Title: Mus musculus Arf-GAP domain and FG repeat-containing protein 1 (Agfg1) (entries 1 to 189 of 379)

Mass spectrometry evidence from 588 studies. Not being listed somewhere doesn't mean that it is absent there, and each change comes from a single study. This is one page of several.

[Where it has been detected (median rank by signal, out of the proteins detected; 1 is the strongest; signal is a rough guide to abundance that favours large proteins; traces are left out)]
* cancer-associated fibroblasts — no. 240 of 5500 (1 study)
* reticulocytes — no. 500 of 2000 (1 study)
* liver endothelial cells — no. 760 of 4100 (1 study)
* liver sinusoidal endothelial cells — no. 960 of 6500 (1 study)
* T cells — no. 960 of 6100 (3 studies, 640 to 2100)
* lymph node T cells — no. 1000 of 7000 (1 study)
* glomeruli — no. 1300 of 9700 (1 study)
* peripheral nerve — no. 720 of 2900 (1 study)
* kidney glomerulus — no. 1200 of 8800 (1 study)
* AML12 cells — no. 940 of 4100 (3 studies, 690 to 2500)
* MutuDC cells — no. 1200 of 6400 (1 study)
* iKras PDAC cells — no. 1100 of 5100 (1 study)
* B16-F10 cells — no. 1400 of 7400 (1 study)
* pancreatic cancer cells — no. 1300 of 7100 (1 study)
* BMA3.1A7 cells — no. 1200 of 5500 (1 study)
* CD8+ T cells — no. 1300 of 6500 (15 studies, middle half 1200 to 1600)
* CD4+ T cells — no. 1300 of 6600 (8 studies, middle half 1200 to 1500)
* E0771 cells — no. 1300 of 6000 (1 study)
* round spermatids — no. 1200 of 5200 (1 study)
* hepatoma cells — no. 1600 of 8600 (1 study)
* peritoneal macrophages — no. 1400 of 6800 (1 study)
* Th2 cells — no. 1500 of 7200 (2 studies, 980 to 2100)
* pancreatic cancer organoids — no. 1300 of 5100 (1 study)
* Hepa 1-6 cells — no. 1500 of 6100 (2 studies, 830 to 2100)
* spinal cord — no. 1400 of 5300 (2 studies, 1200 to 1600)
* natural killer cells — no. 1300 of 4600 (1 study)
* peritoneal exudate cells — no. 1300 of 4700 (1 study)
* hypothalamus — no. 1500 of 6200 (6 studies, 770 to 2200)
* MEF cells — no. 1400 of 5100 (1 study)
* pancreatic islets — no. 1500 of 5900 (5 studies, 1100 to 2400)
* striatum — no. 1500 of 5400 (8 studies, middle half 1300 to 1800)
* spinal cord stem cell cultures — no. 1400 of 4900 (1 study)
* oocytes and preimplantation embryos — no. 1000 of 2600 (1 study)
* spleen T cells — no. 1200 of 3300 (1 study)
* TtT/GF cells — no. 900 of 2000 (1 study)
* intestinal crypts — no. 1300 of 4100 (1 study)
* Pfa1 cells — no. 1300 of 4100 (1 study)
* naive CD4+ T cells — no. 1200 of 3500 (4 studies, 950 to 1600)
* cultured hippocampal neurons — no. 1400 of 4400 (1 study)
* Neuro-2a cells — no. 1700 of 6900 (3 studies, 1200 to 2200)
* hippocampal neurons — no. 1800 of 7300 (2 studies, 1400 to 2200)
* pericytes — no. 1500 of 5000 (1 study)
* blastocyst — no. 1400 of 4400 (3 studies, 950 to 1700)
* glomerular endothelial cells — no. 1400 of 4000 (1 study)
* aorta — no. 1200 of 3200 (4 studies, 560 to 1800)
* RIL-175 cells — no. 940 of 1900 (1 study)
* intestine — no. 1900 of 7600 (3 studies, 1300 to 3500)
* J774A.1 cells — no. 1700 of 5900 (1 study)
* KPK cells — no. 1300 of 3700 (1 study)
* small cell lung cancer cells — no. 1700 of 5700 (1 study)
* cortical neurons — no. 1600 of 5500 (7 studies, 1100 to 3600)
* activated B cells — no. 2000 of 7800 (2 studies, 1900 to 2100)
* oocytes — no. 1300 of 3600 (5 studies, 920 to 2000)
* immortalized bone marrow-derived macrophages — no. 1500 of 4400 (5 studies, 510 to 3600)
* KP-1 cells — no. 1300 of 3600 (1 study)
* forebrain — no. 1500 of 4700 (2 studies, 980 to 2100)
* nucleus pulposus — no. 1500 of 4300 (1 study)
* cytotoxic T cells — no. 1800 of 6600 (5 studies, 1100 to 2300)
* LM3 cells — no. 1700 of 5800 (1 study)
* spermatogonia — no. 1500 of 4600 (1 study)
* lung adenocarcinoma cells — no. 1700 of 5500 (1 study)
* MH22a cells — no. 1800 of 6300 (1 study)
* CGR8 cells — no. 1700 of 6000 (1 study)
* nucleus accumbens — no. 1400 of 3600 (2 studies, 1200 to 1600)
* renal proximal tubule cells — no. 1000 of 2000 (1 study)
* thalamus — no. 2100 of 8800 (1 study)
* midbrain — no. 1600 of 5100 (1 study)
* IMG microglial cells — no. 2000 of 7700 (2 studies, 1900 to 2200)
* ventral tegmental area — no. 950 of 1700 (1 study)
* testis — no. 1700 of 5500 (8 studies, middle half 1600 to 2300)
* lens — no. 1300 of 3100 (2 studies)
* podocytes — no. 1700 of 5500 (2 studies, 1500 to 1900)
* BV-2 cells — no. 1800 of 6100 (4 studies, 1200 to 3000)
* spleen — no. 2000 of 7000 (10 studies, middle half 1800 to 2200)
* lung — no. 1800 of 5700 (19 studies, middle half 1300 to 1900)
* cultured microglia — no. 2000 of 7000 (1 study)
* embryonic cerebral cortex — no. 1900 of 6200 (2 studies, 1200 to 2500)
* pluripotent stem cells — no. 2000 of 7000 (1 study)
* prefrontal cortex — no. 1800 of 5600 (4 studies, 1300 to 2600)
* C2C12 cells — no. 1900 of 6100 (2 studies, 1500 to 2200)
* brain endothelial cells — no. 1600 of 4300 (5 studies, 860 to 2100)
* lung fibroblasts — no. 2000 of 7100 (1 study)
* mini-oocytes — no. 1900 of 6000 (1 study)
* mammary tumor cells — no. 1300 of 2700 (1 study)
* kidney tubules — no. 1900 of 6100 (2 studies, 1800 to 2000)
* cortex — no. 1400 of 3400 (4 studies, 510 to 1700)
* hippocampus — no. 1600 of 4200 (38 studies, middle half 1300 to 1900)
* bone marrow pro/pre-B cells — no. 1600 of 4200 (1 study)
* bone marrow-derived macrophages — no. 1900 of 6100 (9 studies, middle half 1600 to 2500)
* induced regulatory T cells — no. 1500 of 3800 (1 study)
* frontal cortex — no. 1800 of 5400 (2 studies, 1200 to 2400)
* thymus — no. 2200 of 7800 (3 studies, 2100 to 2900)
* marginal zone B cells — no. 1700 of 4900 (1 study)
* splenic marginal zone B cells — no. 1700 of 4900 (1 study)
* GT1-7 cells — no. 1500 of 3700 (1 study)
* blood basophils — no. 1500 of 3700 (1 study)
* dorsal root ganglion — no. 2200 of 7900 (3 studies, 1900 to 2700)
* T-cell blasts — no. 1600 of 4100 (1 study)
* late 2-cell embryo — no. 1800 of 5200 (2 studies, 1600 to 2100)
* lung neutrophils — no. 1600 of 3800 (1 study)
* brain — no. 1700 of 4400 (43 studies, middle half 1400 to 2000)
* embryonic stem cells — no. 1800 of 5000 (23 studies, middle half 1700 to 2100)
* cortico-hippocampal neurons — no. 1600 of 3800 (1 study)
* motor cortex — no. 1200 of 2100 (1 study)
* spinal cord neural stem cells — no. 1900 of 5400 (1 study)
* cerebral cortex — no. 1800 of 4800 (14 studies, middle half 1300 to 1900)
* neuroblastoma tumor — no. 2400 of 8200 (2 studies, 1500 to 3300)
* gonadal adipose tissue — no. 2100 of 6400 (1 study)
* leukemia stem cells — no. 2100 of 6100 (2 studies, 2000 to 2100)
* activated T cells — no. 1300 of 2300 (1 study)
* activated splenocytes — no. 1900 of 5000 (1 study)
* brainstem — no. 1900 of 5000 (2 studies, 1700 to 2100)
* cerebellum — no. 1800 of 4500 (10 studies, middle half 1700 to 2100)
* synovial fluid cells — no. 1500 of 3100 (1 study)
* late 1-cell embryo — no. 2000 of 5200 (2 studies, 1800 to 2100)
* blood progenitor cells — no. 2500 of 8300 (1 study)
* mast cells — no. 2200 of 6600 (1 study)
* MII oocytes — no. 2000 of 5200 (2 studies, 1900 to 2000)
* primary neurons — no. 2600 of 9200 (1 study)
* hippocampal CA pyramidal cell layer — no. 1700 of 3800 (1 study)
* large intestine — no. 2400 of 7300 (1 study)
* mIMCD-3 cells — no. 2000 of 5100 (2 studies, 1500 to 2400)
* MPC3 cells — no. 1400 of 2500 (1 study)
* neural progenitor cells — no. 1900 of 4600 (2 studies, 1400 to 2400)
* NIH-3T3 cells — no. 1900 of 4900 (7 studies, 1100 to 2800)
* bone marrow — no. 2400 of 7600 (2 studies, 2000 to 2900)
* mesangial cells — no. 1700 of 3500 (1 study)
* macrophages — no. 2100 of 5500 (2 studies, 1700 to 2400)
* skin fibroblasts — no. 2100 of 5400 (1 study)
* embryonic fibroblasts — no. 2100 of 5500 (23 studies, middle half 1700 to 2600)
* lung tumor-derived cells — no. 1200 of 1800 (1 study)
* corpus callosum — no. 2000 of 5100 (2 studies, 1900 to 2100)
* sciatic nerve — no. 2300 of 6400 (5 studies, 640 to 2900)
* naive CD8+ T cells — no. 2000 of 4700 (2 studies, 1800 to 2100)
* thoracic aorta — no. 2500 of 7900 (1 study)
* Hoxb8-derived macrophages — no. 1900 of 4300 (1 study)
* B cells — no. 2200 of 6000 (3 studies, 2000 to 2300)
* mixed forebrain culture — no. 1700 of 3300 (1 study)
* Hoxb8-derived neutrophils — no. 1800 of 3900 (1 study)
* Ba/F3 cells — no. 2000 of 4900 (3 studies, 1700 to 2600)
* lung tumor — no. 2000 of 5000 (2 studies, 1800 to 2300)
* forebrain excitatory neurons — no. 2000 of 4700 (1 study)
* pre-B cells — no. 1600 of 3000 (2 studies, 1000 to 2200)
* posterior presomitic mesoderm — no. 2500 of 7400 (1 study)
* primary myoblasts — no. 2300 of 6000 (1 study)
* spleen B cells — no. 2300 of 5900 (2 studies, 2100 to 2500)
* Pfa1 embryonic fibroblasts — no. 1600 of 2800 (1 study)
* osteoclasts — no. 1700 of 3400 (1 study)
* NSC-34 cells — no. 2400 of 6300 (1 study)
* RAW264.7 cells — no. 2100 of 5100 (4 studies, 830 to 3000)
* Hoxb8 progenitor cells — no. 2100 of 4800 (1 study)
* anterior presomitic mesoderm — no. 2600 of 7500 (1 study)
* dentate gyrus granule cell layer — no. 1800 of 3700 (1 study)
* somites — no. 2600 of 7500 (1 study)
* CT26 cells — no. 1400 of 2100 (1 study)
* fibroblasts — no. 2400 of 6400 (2 studies)
* LLC cells — no. 2200 of 5500 (1 study)
* cortical cultures (Mus musculus with Human alphaherpesvirus 1) — no. 2000 of 4100 (1 study)
* sublingual gland — no. 1900 of 3900 (1 study)
* activated CD4+ T cells — no. 2100 of 4600 (2 studies, 1700 to 2500)
* epididymal white adipose tissue — no. 2300 of 5500 (4 studies, 1800 to 3300)
* 1-cell embryo — no. 1600 of 2500 (1 study)
* Paneth cells (Mus musculus with Salmonella enterica) — no. 2100 of 4600 (1 study)
* cecum — no. 2000 of 4200 (1 study)
* C2C12 myotubes — no. 1900 of 3800 (3 studies, 1700 to 2400)
* inhibitory forebrain neurons — no. 1900 of 3800 (1 study)
* small intestine — no. 2500 of 6000 (2 studies, 2000 to 2900)
* Paneth cells — no. 2200 of 4600 (1 study)
* peritoneal mast cells — no. 2200 of 4700 (1 study)
* full-grown oocytes — no. 1800 of 3200 (2 studies, 1400 to 2300)
* bone marrow neutrophils — no. 2000 of 4000 (3 studies, 1600 to 2100)
* blood myeloid cells — no. 2500 of 6000 (1 study)
* AML cells — no. 2400 of 5600 (1 study)
* bone marrow inflammatory monocytes — no. 2700 of 6700 (1 study)
* neural retina — no. 2600 of 6200 (2 studies, 2400 to 2800)
* hepatocytes — no. 2600 of 6600 (3 studies, 2000 to 3400)
* quadriceps muscle — no. 2100 of 4200 (2 studies, 1800 to 2400)
* visceral adipose tissue — no. 2600 of 6300 (2 studies, 2300 to 2900)
* bEnd.3 cells — no. 2400 of 5300 (2 studies, 2100 to 2700)
* diaphragm — no. 2600 of 6100 (1 study)
* B16 cells — no. 2500 of 5600 (1 study)
* skin — no. 2500 of 5400 (2 studies, 1700 to 3200)
* neural stem cells — no. 2100 of 4000 (3 studies, 1800 to 2200)
* stomach — no. 2900 of 7700 (3 studies, 2700 to 3300)
* heart — no. 2300 of 4700 (15 studies, middle half 1800 to 2700)
* lineage-negative bone marrow cells — no. 2100 of 4000 (1 study)
* right atrium — no. 2500 of 5500 (2 studies, 2300 to 2700)
* gastruloids — no. 2400 of 5000 (1 study)
* kidney — no. 2600 of 5800 (14 studies, middle half 2000 to 3200)